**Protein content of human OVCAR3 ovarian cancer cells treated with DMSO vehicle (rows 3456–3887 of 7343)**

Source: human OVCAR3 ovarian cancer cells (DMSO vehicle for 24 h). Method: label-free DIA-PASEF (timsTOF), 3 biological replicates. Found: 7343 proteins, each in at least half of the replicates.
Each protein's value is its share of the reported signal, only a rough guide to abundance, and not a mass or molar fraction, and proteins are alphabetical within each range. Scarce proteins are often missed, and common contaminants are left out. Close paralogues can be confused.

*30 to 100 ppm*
ABCB1 – ATP-dependent translocase ABCB1
ACTR8 – Actin-related protein 8
AFDN – Afadin
AGPAT5 – 1-acyl-sn-glycerol-3-phosphate acyltransferase epsilon
AHNAK2 – Protein AHNAK2
AKAP8L – A-kinase anchor protein 8-like
AKT2 – RAC-beta serine/threonine-protein kinase
ALDH1L2 – Mitochondrial 10-formyltetrahydrofolate dehydrogenase
ALDH4A1 – Delta-1-pyrroline-5-carboxylate dehydrogenase, mitochondrial
ALG9 – Alpha-1,2-mannosyltransferase ALG9
ANAPC16 – Anaphase-promoting complex subunit 16
ANKFY1 – Rabankyrin-5
ANKIB1 – Ankyrin repeat and IBR domain-containing protein 1
ANKRD46 – Ankyrin repeat domain-containing protein 46
ANKS1A – Ankyrin repeat and SAM domain-containing protein 1A
ANLN – Anillin
ANO10 – Anoctamin-10
ANPEP – Aminopeptidase N
AP3M1 – AP-3 complex subunit mu-1
APOBEC3C – DNA dC->dU-editing enzyme APOBEC-3C
APTX – Aprataxin
ARF6 – ADP-ribosylation factor 6
ARFGAP2 – ADP-ribosylation factor GTPase-activating protein 2
ARG2 – Arginase-2, mitochondrial
ARHGEF1 – Rho guanine nucleotide exchange factor 1
ARHGEF16 – Rho guanine nucleotide exchange factor 16
ARL14EP – ARL14 effector protein
ARL6IP4 – ADP-ribosylation factor-like protein 6-interacting protein 4
ARMT1 – Damage-control phosphatase ARMT1
ARNT – Aryl hydrocarbon receptor nuclear translocator
ARSB – Arylsulfatase B
ASDURF – ASNSD1 upstream open reading frame protein
ATP6V1D – V-type proton ATPase subunit D
ATP6V1G1 – V-type proton ATPase subunit G 1
ATP6V1H – V-type proton ATPase subunit H
BBX – HMG box transcription factor BBX
BIRC5 – Baculoviral IAP repeat-containing protein 5
BIRC6 – Dual E2 ubiquitin-conjugating enzyme/E3 ubiquitin-protein ligase BIRC6
BLVRA – Biliverdin reductase A
BRD1 – Bromodomain-containing protein 1
BRD7 – Bromodomain-containing protein 7
BROX – BRO1 domain-containing protein BROX
C1GALT1C1 – C1GALT1-specific chaperone 1
CACTIN – Splicing factor Cactin
CADM4 – Cell adhesion molecule 4
CALCOCO2 – Calcium-binding and coiled-coil domain-containing protein 2
CAPN2 – Calpain-2 catalytic subunit
CARM1 – Histone-arginine methyltransferase CARM1
CASK – Peripheral plasma membrane protein CASK
CASP7 – Caspase-7
CBFB – Core-binding factor subunit beta
CCDC50 – Coiled-coil domain-containing protein 50
CCDC88A – Girdin
CDC23 – Cell division cycle protein 23 homolog
CDK13 – Cyclin-dependent kinase 13
CDK2AP1 – Cyclin-dependent kinase 2-associated protein 1
CDK5RAP1 – Mitochondrial tRNA methylthiotransferase CDK5RAP1
CDR2L – Cerebellar degeneration-related protein 2-like
CELSR2 – Cadherin EGF LAG seven-pass G-type receptor 2
CENPE – Centromere-associated protein E
CFAP20 – Cilia- and flagella-associated protein 20
CGGBP1 – CGG triplet repeat-binding protein 1
CHD1L – Chromodomain-helicase-DNA-binding protein 1-like
CHD7 – Chromodomain-helicase-DNA-binding protein 7
CHD8 – Chromodomain-helicase-DNA-binding protein 8
CHMP5 – Charged multivesicular body protein 5
CHTF18 – Chromosome transmission fidelity protein 18 homolog
CHTOP – Chromatin target of PRMT1 protein
CIAPIN1 – Anamorsin
CLN5 – Bis(monoacylglycero)phosphate synthase CLN5
CLP1 – Polyribonucleotide 5'-hydroxyl-kinase Clp1
CLSTN1 – Calsyntenin-1
CMTR1 – Cap-specific mRNA (nucleoside-2'-O-)-methyltransferase 1
COPS5 – COP9 signalosome complex subunit 5
COQ8A – Atypical kinase COQ8A, mitochondrial
COTL1 – Coactosin-like protein
COX18 – Cytochrome c oxidase assembly protein COX18, mitochondrial
CRAT – Carnitine O-acetyltransferase
CRYL1 – Lambda-crystallin homolog
CSNK1G3 – Casein kinase I isoform gamma-3
CTBS – Di-N-acetylchitobiase
CTSZ – Cathepsin Z
CUL4A – Cullin-4A
CUX1 – Homeobox protein cut-like 1
CWC25 – Pre-mRNA-splicing factor CWC25 homolog
CWC27 – Spliceosome-associated protein CWC27 homolog
CWF19L1 – CWF19-like protein 1
CYP20A1 – Cytochrome P450 20A1
CYTH3 – Cytohesin-3
CZIB – CXXC motif containing zinc binding protein
DCTPP1 – dCTP pyrophosphatase 1
DDA1 – DET1- and DDB1-associated protein 1
DDB2 – DNA damage-binding protein 2
DDI2 – Protein DDI1 homolog 2
DECR2 – Peroxisomal 2,4-dienoyl-CoA reductase [(3E)-enoyl-CoA-producing]
DGUOK – Deoxyguanosine kinase, mitochondrial
DHDDS – Dehydrodolichyl diphosphate synthase complex subunit DHDDS
DHX38 – Pre-mRNA-splicing factor ATP-dependent RNA helicase PRP16
DHX40 – Probable ATP-dependent RNA helicase DHX40
DIPK2A – Divergent protein kinase domain 2A
DIS3 – Exosome complex exonuclease RRP44
DLG2 – Disks large homolog 2
DMAC2L – ATP synthase subunit s, mitochondrial
DNAAF5 – Dynein axonemal assembly factor 5
DNAH2 – Dynein axonemal heavy chain 2
DNAJB6 – DnaJ homolog subfamily B member 6
DPAGT1 – UDP-N-acetylglucosamine--dolichyl-phosphate N-acetylglucosaminephosphotransferase
DPP4 – Dipeptidyl peptidase 4
DPYSL2 – Dihydropyrimidinase-related protein 2
DUSP12 – Dual specificity protein phosphatase 12
DYNC1I2 – Cytoplasmic dynein 1 intermediate chain 2
EDC3 – Enhancer of mRNA-decapping protein 3
ELOVL1 – Very long chain fatty acid elongase 1
ELP4 – Elongator complex protein 4
EPB41L3 – Band 4.1-like protein 3
ESRRA – Steroid hormone receptor ERR1
EXOC2 – Exocyst complex component 2
EXOC7 – Exocyst complex component 7
EXOSC6 – Exosome complex component MTR3
EXT2 – Exostosin-2
FAM114A2 – Protein FAM114A2
FAM210A – Protein FAM210A
FAM32A – Protein FAM32A
FAM8A1 – Protein FAM8A1
FAR1 – Fatty acyl-CoA reductase 1
FBXL6 – F-box/LRR-repeat protein 6
FBXW11 – F-box/WD repeat-containing protein 11
FHL2 – Four and a half LIM domains protein 2
FMNL2 – Formin-like protein 2
FNDC3A – Fibronectin type-III domain-containing protein 3A
FOCAD – Focadhesin
FRG1 – Protein FRG1
FXN – Frataxin, mitochondrial
FXR2 – RNA-binding protein FXR2
FYTTD1 – UAP56-interacting factor
GABARAPL1 – Gamma-aminobutyric acid receptor-associated protein-like 1
GALC – Galactocerebrosidase
GALE – UDP-glucose 4-epimerase
GALK1 – Galactokinase
GHITM – Growth hormone-inducible transmembrane protein
GLTP – Glycolipid transfer protein
GMPPB – Mannose-1-phosphate guanylyltransferase catalytic subunit beta
GNAI1 – Guanine nucleotide-binding protein G(i) subunit alpha-1
GNB4 – Guanine nucleotide-binding protein subunit beta-4
GOLGA3 – Golgin subfamily A member 3
GOLGA7 – Golgin subfamily A member 7
GPHN – Gephyrin
GPR89A/GPR89B – Golgi pH regulator A
GPSM2 – G-protein-signaling modulator 2
GSTM3 – Glutathione S-transferase Mu 3
GTF2E1 – General transcription factor IIE subunit 1
GTF2IRD1 – General transcription factor II-I repeat domain-containing protein 1
GTPBP6 – Putative GTP-binding protein 6
HDAC3 – Histone deacetylase 3
HELZ2 – 3'-5' exoribonuclease HELZ2
HGS – Hepatocyte growth factor-regulated tyrosine kinase substrate
HINT1 – Adenosine 5'-monophosphoramidase HINT1
HINT3 – Adenosine 5'-monophosphoramidase HINT3
HIRA – Protein HIRA
HPRT1 – Hypoxanthine-guanine phosphoribosyltransferase
HSP90AB3P – Putative heat shock protein HSP 90-beta-3
HYPK – Huntingtin-interacting protein K
ICMT – Protein-S-isoprenylcysteine O-methyltransferase
IGSF3 – Immunoglobulin superfamily member 3
IGSF8 – Immunoglobulin superfamily member 8
ILK – Scaffold protein ILK
ING4 – Inhibitor of growth protein 4
ING5 – Inhibitor of growth protein 5
INO80E – INO80 complex subunit E
INTS10 – Integrator complex subunit 10
INTS7 – Integrator complex subunit 7
ISCA1 – Iron-sulfur cluster assembly 1 homolog, mitochondrial
ISCU – Iron-sulfur cluster assembly enzyme ISCU
ITCH – E3 ubiquitin-protein ligase Itchy homolog
ITFG1 – T-cell immunomodulatory protein
ITGA6 – Integrin alpha-6
ITSN2 – Intersectin-2
JPT1 – Jupiter microtubule associated homolog 1
JPT2 – Jupiter microtubule associated homolog 2
KDM5A – Lysine-specific demethylase 5A
KDM5C – Lysine-specific demethylase 5C
KIF21B – Kinesin-like protein KIF21B
KIFBP – KIF-binding protein
LAMB3 – Laminin subunit beta-3
LETMD1 – LETM1 domain-containing protein 1
LIMS1 – LIM and senescent cell antigen-like-containing domain protein 1
LPCAT3 – Lysophospholipid acyltransferase 5
LRRC8A – Volume-regulated anion channel subunit LRRC8A
LSM1 – U6 snRNA-associated Sm-like protein LSm1
LUZP1 – Leucine zipper protein 1
LYPLA2 – Acyl-protein thioesterase 2
LYRM4 – LYR motif-containing protein 4
MAFK – Transcription factor MafK
MAN1A1 – Mannosyl-oligosaccharide 1,2-alpha-mannosidase IA
MAP2K2 – Dual specificity mitogen-activated protein kinase kinase 2
MAP4K4 – Mitogen-activated protein kinase kinase kinase kinase 4
MAP7 – Ensconsin
MARK2 – Serine/threonine-protein kinase MARK2
MBD1 – Methyl-CpG-binding domain protein 1
MBD2 – Methyl-CpG-binding domain protein 2
MBD3 – Methyl-CpG-binding domain protein 3
MCRS1 – Microspherule protein 1
MECR – Enoyl-[acyl-carrier-protein] reductase, mitochondrial
MED12 – Mediator of RNA polymerase II transcription subunit 12
MED31 – Mediator of RNA polymerase II transcription subunit 31
METTL13 – eEF1A lysine and N-terminal methyltransferase
METTL17 – Ribosome assembly protein METTL17, mitochondrial
MOCS2 – Molybdopterin synthase catalytic subunit
MPHOSPH6 – M-phase phosphoprotein 6
MRGBP – MRG/MORF4L-binding protein
MRM1 – rRNA methyltransferase 1, mitochondrial
MRM3 – rRNA methyltransferase 3, mitochondrial
MRPL21 – Large ribosomal subunit protein bL21m
MRPL34 – Large ribosomal subunit protein bL34m
MRPS10 – Small ribosomal subunit protein uS10m
MSI2 – RNA-binding protein Musashi homolog 2
MT-CYB – Cytochrome b
MTFMT – Methionyl-tRNA formyltransferase, mitochondrial
MTO1 – 5-taurinomethyluridine-[tRNA] synthase subunit MTO1, mitochondrial
MYLK – Myosin light chain kinase, smooth muscle
NAA25 – N-alpha-acetyltransferase 25, NatB auxiliary subunit
NAGLU – Alpha-N-acetylglucosaminidase
NCBP2 – Nuclear cap-binding protein subunit 2
NCSTN – Nicastrin
NDST1 – Bifunctional heparan sulfate N-deacetylase/N-sulfotransferase 1
NDUFAF1 – Complex I intermediate-associated protein 30, mitochondrial
NEMF – Ribosome quality control complex subunit NEMF
NFYA – Nuclear transcription factor Y subunit alpha
NHLRC2 – NHL repeat-containing protein 2
NOL8 – Nucleolar protein 8
NOSIP – Nitric oxide synthase-interacting protein
NR2F6 – Nuclear receptor subfamily 2 group F member 6
NRAP – Nebulin-related-anchoring protein
NRDC – Nardilysin
NSMCE1 – Non-structural maintenance of chromosomes element 1 homolog
NT5C2 – Cytosolic purine 5'-nucleotidase
NT5DC3 – 5'-nucleotidase domain-containing protein 3
NUDT16 – U8 snoRNA-decapping enzyme
NUDT5 – ADP-sugar pyrophosphatase
NUF2 – Kinetochore protein Nuf2
OCRL – Inositol polyphosphate 5-phosphatase OCRL
ORC2 – Origin recognition complex subunit 2
ORC4 – Origin recognition complex subunit 4
ORMDL2 – ORM1-like protein 2
OSBP – Oxysterol-binding protein 1
OSBPL2 – Oxysterol-binding protein-related protein 2
OXSM – 3-oxoacyl-[acyl-carrier-protein] synthase, mitochondrial
PAAF1 – Proteasomal ATPase-associated factor 1
PACSIN2 – Protein kinase C and casein kinase substrate in neurons protein 2
PALLD – Palladin
PAPSS1 – Bifunctional 3'-phosphoadenosine 5'-phosphosulfate synthase 1
PARD3 – Partitioning defective 3 homolog
PARS2 – Probable proline--tRNA ligase, mitochondrial
PATJ – InaD-like protein
PCF11 – Pre-mRNA cleavage complex 2 protein Pcf11
PDCD5 – Programmed cell death protein 5
PDLIM1 – PDZ and LIM domain protein 1
PEA15 – Astrocytic phosphoprotein PEA-15
PECR – Peroxisomal trans-2-enoyl-CoA reductase
PFDN6 – Prefoldin subunit 6
PHC2 – Polyhomeotic-like protein 2
PHF10 – PHD finger protein 10
PIH1D1 – PIH1 domain-containing protein 1
PLBD2 – Putative phospholipase B-like 2
PLPBP – Pyridoxal phosphate homeostasis protein
PLS1 – Plastin-1
PLSCR3 – Phospholipid scramblase 3
PLXNA1 – Plexin-A1
PLXNB1 – Plexin-B1
PM20D2 – Xaa-Arg dipeptidase
PNPO – Pyridoxine-5'-phosphate oxidase
POGLUT3 – Protein O-glucosyltransferase 3
POLR2J – DNA-directed RNA polymerase II subunit RPB11-a
POLR3B – DNA-directed RNA polymerase III subunit RPC2
POMT1 – Protein O-mannosyl-transferase 1
PPP1R11 – E3 ubiquitin-protein ligase PPP1R11
PPP5C – Serine/threonine-protein phosphatase 5
PPWD1 – Peptidylprolyl isomerase domain and WD repeat-containing protein 1
PRPS2 – Ribose-phosphate pyrophosphokinase 2
PRR11 – Proline-rich protein 11
PSME4 – Proteasome activator complex subunit 4
PSMG2 – Proteasome assembly chaperone 2
PSPH – Phosphoserine phosphatase
PTEN – Phosphatidylinositol 3,4,5-trisphosphate 3-phosphatase and dual-specificity protein phosphatase PTEN
PTMS – Parathymosin
PTPA – Serine/threonine-protein phosphatase 2A activator
PTPN11 – Tyrosine-protein phosphatase non-receptor type 11
PTPN14 – Tyrosine-protein phosphatase non-receptor type 14
PTPRF – Receptor-type tyrosine-protein phosphatase F
PYCR3 – Pyrroline-5-carboxylate reductase 3
PYM1 – Partner of Y14 and mago
RAB11FIP5 – Rab11 family-interacting protein 5
RAB31 – Ras-related protein Rab-31
RABGAP1L – Rab GTPase-activating protein 1-like
RABL6 – Rab-like protein 6
RAI1 – Retinoic acid-induced protein 1
RAP1A – Ras-related protein Rap-1A
RBBP9 – Serine hydrolase RBBP9
RBM45 – RNA-binding protein 45
REPS1 – RalBP1-associated Eps domain-containing protein 1
RETREG2 – Reticulophagy regulator 2
RFC1 – Replication factor C subunit 1
RFK – Riboflavin kinase
RHOF – Rho-related GTP-binding protein RhoF
RHOT1 – Mitochondrial Rho GTPase 1
RICTOR – Rapamycin-insensitive companion of mTOR
RND3 – Rho-related GTP-binding protein RhoE
RNF169 – E3 ubiquitin-protein ligase RNF169
RNPC3 – RNA-binding region-containing protein 3
RP2 – Protein XRP2
RPP40 – Ribonuclease P protein subunit p40
RPRD1A – Regulation of nuclear pre-mRNA domain-containing protein 1A
RRAGA – Ras-related GTP-binding protein A
RREB1 – Ras-responsive element-binding protein 1
RRP36 – Ribosomal RNA processing protein 36 homolog
RUFY1 – RUN and FYVE domain-containing protein 1
S100A2 – Protein S100-A2
SAMD8 – Sphingomyelin synthase-related protein 1
SCML2 – Sex comb on midleg-like protein 2
SCYL1 – N-terminal kinase-like protein
SCYL3 – Protein-associating with the carboxyl-terminal domain of ezrin
SDCBP – Syntenin-1
SENP1 – Sentrin-specific protease 1
SETD3 – Actin-histidine N-methyltransferase
SFXN4 – Sideroflexin-4
SGTA – Small glutamine-rich tetratricopeptide repeat-containing protein alpha
SH3GLB2 – Endophilin-B2
SIPA1L1 – Signal-induced proliferation-associated 1-like protein 1
SKIC2 – Superkiller complex protein 2
SLBP – Histone RNA hairpin-binding protein
SLC12A4 – Solute carrier family 12 member 4
SLC12A9 – Solute carrier family 12 member 9
SLC20A2 – Sodium-dependent phosphate transporter 2
SLC25A19 – Mitochondrial thiamine pyrophosphate carrier
SLC25A51 – Mitochondrial nicotinamide adenine dinucleotide transporter SLC25A51
SLC29A1 – Equilibrative nucleoside transporter 1
SLC30A5 – Proton-coupled zinc antiporter SLC30A5
SLC30A7 – Zinc transporter 7
SLC33A1 – Acetyl-coenzyme A transporter 1
SLC35B1 – Solute carrier family 35 member B1
SLX9 – Ribosome biogenesis protein SLX9 homolog
SMAD2 – Mothers against decapentaplegic homolog 2
SMAP1 – Stromal membrane-associated protein 1
SMG6 – Telomerase-binding protein EST1A
SMPD1 – Sphingomyelin phosphodiesterase
SNRNP27 – U4/U6.U5 small nuclear ribonucleoprotein 27 kDa protein
SNX12 – Sorting nexin-12
SNX9 – Sorting nexin-9
SPAG1 – Sperm-associated antigen 1
SPAG5 – Sperm-associated antigen 5
SPART – Spartin
SPC24 – Kinetochore protein Spc24
SPG21 – Maspardin
SPICE1 – Spindle and centriole-associated protein 1
SPOUT1 – 28S rRNA (uridine-N(3))-methyltransferase
STAT3 – Signal transducer and activator of transcription 3
STOM – Stomatin
STRN4 – Striatin-4
STX16 – Syntaxin-16
STX6 – Syntaxin-6
SULT1A1 – Sulfotransferase 1A1
SUOX – Sulfite oxidase, mitochondrial
SURF2 – Surfeit locus protein 2
TACSTD2 – Tumor-associated calcium signal transducer 2
TAF2 – Transcription initiation factor TFIID subunit 2
TAF4 – Transcription initiation factor TFIID subunit 4
TBC1D2B – TBC1 domain family member 2B
TBP – TATA-box-binding protein
TCAF2 – TRPM8 channel-associated factor 2
TCIRG1 – V-type proton ATPase 116 kDa subunit a 3
TERF2 – Telomeric repeat-binding factor 2
TERF2IP – Telomeric repeat-binding factor 2-interacting protein 1
TFAP2A – Transcription factor AP-2-alpha
TGIF1 – Homeobox protein TGIF1
THOP1 – Thimet oligopeptidase
TIMM21 – Mitochondrial import inner membrane translocase subunit Tim21
TLN2 – Talin-2
TMCO3 – Transmembrane and coiled-coil domain-containing protein 3
TMEM245 – Transmembrane protein 245
TMEM9B – Transmembrane protein 9B
TMPPE – Transmembrane protein with metallophosphoesterase domain
TNKS1BP1 – 182 kDa tankyrase-1-binding protein
TOM1 – Target of Myb1 membrane trafficking protein
TOMM34 – Mitochondrial import receptor subunit TOM34
TOP3A – DNA topoisomerase 3-alpha
TOPBP1 – DNA topoisomerase 2-binding protein 1
TPP2 – Tripeptidyl-peptidase 2
TPRG1L – Tumor protein p63-regulated gene 1-like protein
TRAM2 – Translocating chain-associated membrane protein 2
TRAPPC3 – Trafficking protein particle complex subunit 3
TRIM24 – Transcription intermediary factor 1-alpha
TRIM29 – Tripartite motif-containing protein 29
TRIM59 – Tripartite motif-containing protein 59
TRMT6 – tRNA (adenine(58)-N(1))-methyltransferase non-catalytic subunit TRM6
TSPYL1 – Testis-specific Y-encoded-like protein 1
TTC9C – Tetratricopeptide repeat protein 9C
TUBG1 – Tubulin gamma-1 chain
TYMS – Thymidylate synthase
UBA3 – NEDD8-activating enzyme E1 catalytic subunit
UBE2K – Ubiquitin-conjugating enzyme E2 K
UCK2 – Uridine-cytidine kinase 2
UGGT2 – UDP-glucose:glycoprotein glucosyltransferase 2
UNC45A – Protein unc-45 homolog A
UQCC1 – Ubiquinol-cytochrome c reductase complex assembly factor 1
URI1 – Unconventional prefoldin RPB5 interactor 1
UROD – Uroporphyrinogen decarboxylase
USE1 – Vesicle transport protein USE1
USP16 – Ubiquitin carboxyl-terminal hydrolase 16
USP3 – Ubiquitin carboxyl-terminal hydrolase 3
USP36 – Ubiquitin carboxyl-terminal hydrolase 36
UXS1 – UDP-glucuronic acid decarboxylase 1
VARS2 – Valine--tRNA ligase, mitochondrial
VEZT – Vezatin
VMA22 – Vacuolar ATPase assembly protein VMA22
VPS13A – Intermembrane lipid transfer protein VPS13A
VPS16 – Vacuolar protein sorting-associated protein 16 homolog
VTI1B – Vesicle transport through interaction with t-SNAREs homolog 1B
WDR55 – WD repeat-containing protein 55
WDR76 – WD repeat-containing protein 76
WIZ – Protein Wiz
WRNIP1 – ATPase WRNIP1
WTAP – Pre-mRNA-splicing regulator WTAP
YIF1B – Protein YIF1B
ZBTB21 – Zinc finger and BTB domain-containing protein 21
ZC3H4 – Zinc finger CCCH domain-containing protein 4
ZFYVE26 – Zinc finger FYVE domain-containing protein 26
ZMIZ1 – Zinc finger MIZ domain-containing protein 1
ZMYM2 – Zinc finger MYM-type protein 2
ZNF146 – Zinc finger protein OZF
ZNF346 – Zinc finger protein 346
ZNF574 – Zinc finger protein 574
ZNF787 – Zinc finger protein 787